# Mus musculus Afmid (Kynurenine formamidase)

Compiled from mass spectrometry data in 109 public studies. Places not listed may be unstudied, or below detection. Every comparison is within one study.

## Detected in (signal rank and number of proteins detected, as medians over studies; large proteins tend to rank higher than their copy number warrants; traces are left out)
  liver: #1500 of 4900 (81 studies, middle half 1100 to 1900)
  primary hepatocytes: #2100 of 4900 (2 studies, 2000 to 2100)
  kidney tubules: #2300 of 6100 (2 studies, 2100 to 2600)
  late 1-cell embryo: #2300 of 5200 (2 studies, 2200 to 2400)
  kidney: #2500 of 5800 (16 studies, middle half 1900 to 2900)
  hepatocytes: #2100 of 3900 (5 studies, 1000 to 3100)
  reticulocytes: #1800 of 2700 (1 study)
  MII oocytes: #2500 of 5200 (2 studies, 2200 to 2900)
  brain: #4600 of 8300 (2 studies, 3100 to 6100)
  spleen: #4700 of 8500 (2 studies, 4200 to 5200)
  visceral adipose tissue: #4800 of 8700 (1 study)
  stomach: #4600 of 7100 (1 study)
  kidney glomerulus: #5200 of 8800 (1 study)

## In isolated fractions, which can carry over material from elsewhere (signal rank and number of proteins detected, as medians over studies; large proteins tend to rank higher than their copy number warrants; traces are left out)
  liver, cytoplasm: #1100 of 6600 (1 study)
  liver, post-nuclear supernatant: #860 of 3800 (1 study)
  liver, nuclear extract: #1200 of 6500 (1 study)
  kidney, nuclear extract: #2000 of 7200 (1 study)

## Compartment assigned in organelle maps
  cytoplasm: liver

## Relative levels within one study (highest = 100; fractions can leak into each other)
  liver 100, kidney 42, brain 18
  liver 100, kidney 47, brain 15
  liver 100, kidney 73, stomach 8, spleen 7, down to large intestine 3

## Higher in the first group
  kidney of C57BL/6J mice; 4 weeks vs 1 week of age: 1.9-fold (n=10)
  liver of male C57BL/6 mice; NPLC0393 vs no NPLC0393, both with CCl4: 1.5-fold (n=3)
  cytoplasmic fraction of livers from 3-month-old C57BL/6 mice; p62 T352A knock-in vs p62 wild type, both with hepatocyte Atg7 knockout: 2.3-fold
  liver of mice; long-acting glucagon analogue vs vehicle, chow diet: 1.7-fold (n=4)
  mouse MH22a hepatoma cells; tirapazamine-resistant subline (kept in 5 µM tirapazamine) vs parental line: 1.6-fold (n=3)
  oocytes isolated from mouse ovaries; postnatal day 15 vs day 10: 2.6-fold (n=6)

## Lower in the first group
  splenic CD23+ B cells from mice, purified and stimulated in vitro; TLR9 ligand added vs none, in wild-type B cells stimulated with anti-IgM and anti-CD40: 1.4-fold (n=4)
  splenic CD23+ B cells from mice, purified and stimulated in vitro; TLR9 ligand added vs none, in Rock1 knockout B cells stimulated with anti-IgM and anti-CD40: 1.4-fold (n=4)
  primary CD4+ T cells from mice transduced with an empty vector; CD3/CD28 activation for 24 h vs non-stimulated, empty vector: 1.8-fold (n=4)
  kidney of adult mice; unilateral ureteral obstruction vs sham operation: 37-fold (n=5)
  kidney of male mice; ischemia-reperfusion injury vs sham, both on control diet: 1.5-fold (n=3)
  liver of BALB/c nude mice; SEKI melanoma xenograft cachexia vs tumour-free controls, females: 1.4-fold (n=2)
  liver of mice; CDAHFD vs regular chow: 1.9-fold (n=6)
  liver of male C57BL/6 mice; CCl4 vs olive oil control: 1.3-fold (n=3)
  liver of mice; HPRT1 DsiRNA lipid nanoparticles vs no lipid nanoparticles, LDLR knockout: 2-fold (n=3)
  livers of adult female mice after 24 h fasting; hepatocyte Tsc1 knockout vs wild type: 1.4-fold (n=4)
  livers of adult female mice after 24 h fasting; hepatocyte Tsc1 knockout with RagA GTP vs wild type: 2.6-fold (n=4)
  liver of mice; advanced NASH (fibrotic) vs normal: 1.6-fold (n=8)
  liver of mice; liver-specific Lonp1 knockout vs wild type: 2.1-fold (n=3)
  cytoplasmic fraction of livers from 3-month-old C57BL/6 mice; hepatocyte-specific Atg7 knockout vs control: 2.6-fold
  cytoplasmic fraction of livers from 3-month-old C57BL/6 mice; hepatocyte Atg7 knockout with p62 S351A vs control: 1.6-fold
  liver of adult male CD2F1 mice; C26 tumour-bearing cachexia vs PBS control, both vehicle-treated: 1.9-fold (n=4)
  liver of mice; high-fat diet vs normal chow diet: 1.7-fold (n=8)
  oocyte-like cells (mini-oocytes) induced in culture from mouse embryonic stem cells vs fully grown oocytes collected from ovaries of mice; 4F mini-oocytes (day 21) vs in vivo fully grown oocytes: 2.3-fold (n=3)
  sorted blood reticulocytes of mice; Maea conditional knockout (Vav1-Cre) vs wild type: 1.7-fold (n=2)
  spleen of C57BL/6J mice; 4 weeks vs 1 week of age: 1.6-fold (n=10)
  in vitro polarised CD4+ T cells from spleen and lymph nodes of mice; pathogenic Th2 (TSLP + anti-GITR) vs classical Th2 polarisation, in HDAC1 knockout cells: 1.4-fold (n=4)

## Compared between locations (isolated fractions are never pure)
  Mus musculus; kidney vs brain: 2.2-fold higher (n=2)
  Mus musculus; kidney vs brain: 3.1-fold higher (n=2)
  Mus musculus nuclear extract; kidney vs liver, ZT4: 2-fold lower (n=3)
  Mus musculus nuclear extract; kidney vs liver, ZT7: 2.7-fold lower (n=3)
  Mus musculus nuclear extract; kidney vs liver, ZT10: 4.9-fold lower (n=3)
  Mus musculus; liver vs brain: 5.4-fold higher (n=2)
  Mus musculus; liver vs brain: 6.6-fold higher (n=2)
  Mus musculus nuclear extract; lung vs liver, ZT7: quantified only in Liver ZT7 (n=3)
  Mus musculus nuclear extract; lung vs liver, ZT10: quantified only in Liver ZT10 (n=3)